## Sdhaf3 (Succinate dehydrogenase assembly factor 3, mitochondrial) in Mus musculus [Q8BQU3]

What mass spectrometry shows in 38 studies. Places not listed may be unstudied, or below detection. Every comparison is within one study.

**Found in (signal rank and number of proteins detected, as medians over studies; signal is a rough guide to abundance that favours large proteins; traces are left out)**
cardiomyocytes	no. 2200 of 5800 (2 studies, 2100 to 2400)
brown adipose tissue	no. 2800 of 6100 (3 studies, 2600 to 3900)
mini-oocytes	no. 2900 of 6000 (1 study)
heart	no. 2800 of 4400 (7 studies, 1800 to 3800)
heart left ventricle	no. 3000 of 4600 (2 studies, 2600 to 3400)
left ventricle	no. 3200 of 4900 (4 studies, 2600 to 3600)
hepatocytes	no. 4100 of 7100 (2 studies, 3300 to 5000)
liver	no. 4000 of 6400 (7 studies, 1200 to 5900)
cortex	no. 4300 of 6700 (1 study)
hippocampus	no. 4600 of 6800 (1 study)
subcutaneous adipose tissue	no. 5300 of 8700 (1 study)
kidney tubules	no. 4600 of 6600 (1 study)
visceral adipose tissue	no. 5300 of 8700 (1 study)
striatum	no. 5300 of 8800 (1 study)
brain	no. 5500 of 8300 (1 study)
cortical neurons	no. 5600 of 8600 (1 study)
embryonic fibroblasts	no. 5800 of 8800 (1 study)
thalamus	no. 5900 of 8800 (1 study)
kidney	no. 7300 of 11000 (1 study)

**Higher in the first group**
Ssbp1 knockout vs control [ultrapure mitochondria isolated from hearts of 17-week-old mice]: 1.9× (n=5)
cold (5 °C) vs thermoneutral (30 °C), 3 weeks [subcutaneous white adipose tissue of male C57BL/6J mice]: 3.9× (n=5)

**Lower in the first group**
rapamycin vs no rapamycin, both with anti-IgM + anti-CD40 + IL-4 [primary B cells from mouse lymph nodes, activated in culture]: quantified only in IgM+CD40+IL-4 (n=3)
Mterf4 knockout vs control [Percoll-purified mitochondria from hearts of mice]: quantified only in Mterf4 control (n=4)
cerulein-induced acute pancreatitis vs sham [pancreas of mice]: 1.6× (n=6)